== clpX – ATP-dependent Clp protease ATP-binding subunit ClpX in Bacillus subtilis ==

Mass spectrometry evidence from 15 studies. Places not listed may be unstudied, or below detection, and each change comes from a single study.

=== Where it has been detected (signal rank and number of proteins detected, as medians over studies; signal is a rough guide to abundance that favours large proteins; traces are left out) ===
- spores | no. 100 of 1500 (2 studies, 83 to 120)
- pellicle biofilm | no. 150 of 2500 (1 study)
- cultured cells | no. 140 of 1600 (9 studies, middle half 100 to 140)
- spores and germinating cells | no. 190 of 1500 (1 study)

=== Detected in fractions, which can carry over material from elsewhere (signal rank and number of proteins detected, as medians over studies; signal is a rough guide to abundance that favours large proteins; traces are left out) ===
- cultured cells, soluble fraction | no. 140 of 1700 (1 study)
- cultured cells, cytosol | no. 140 of 930 (2 studies, 130 to 140)

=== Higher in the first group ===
- Bacillus subtilis cultures grown in LB medium at 37 °C; ymcA deletion vs wild type, before heat shock: 2× (n=3)